Os07g0587400 – Os07g0587400 protein in Oryza sativa

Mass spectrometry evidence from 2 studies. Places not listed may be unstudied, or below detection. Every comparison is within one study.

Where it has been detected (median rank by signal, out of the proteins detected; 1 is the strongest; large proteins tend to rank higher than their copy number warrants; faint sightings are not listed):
seedling: #1400 of 4200 (1 study)
shoot (Oryza sativa with Rhizoctonia solani): #2500 of 4300 (1 study)
shoot: #2500 of 4300 (1 study)